Title: recQ – DNA helicase, Pseudomonas aeruginosa

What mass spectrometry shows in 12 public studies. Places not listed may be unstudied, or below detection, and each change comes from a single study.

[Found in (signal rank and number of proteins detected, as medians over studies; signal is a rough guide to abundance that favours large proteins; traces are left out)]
  cultured cells (Pseudomonas aeruginosa with Pseudomonas phage WCHPA-P1)  no. 840 of 3400 (1 study)
  cultured cells (Pseudomonas aeruginosa with Pseudomonas phage phiKZ)  no. 1200 of 3000 (2 studies, 1100 to 1400)
  cultured cells  no. 1600 of 3100 (10 studies, middle half 1400 to 2200)

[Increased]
  Pseudomonas aeruginosa cultured in LB medium to early stationary phase | oxaborole-resistant mutant 11 vs wild type | 1.6x (n=4)
  Pseudomonas aeruginosa UCBPP-PA14 cells in MOPS minimal medium | nutrient-replete growth vs 48 h nitrogen starvation | 4.4x (n=4)